# NP_001129149.1, eukaryotic peptide chain release factor GTP-binding subunit ERF3A, Gallus gallus

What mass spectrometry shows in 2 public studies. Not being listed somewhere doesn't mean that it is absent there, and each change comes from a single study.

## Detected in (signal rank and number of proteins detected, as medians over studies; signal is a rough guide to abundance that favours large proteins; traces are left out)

- egg tooth — #340 of 1400 (1 study)
- upper beak epithelium — #380 of 1500 (1 study)
- DF-1 cells — #570 of 2800 (1 study)
- DF-1 cells (Gallus gallus with Infectious bursal disease virus) — #580 of 2900 (1 study)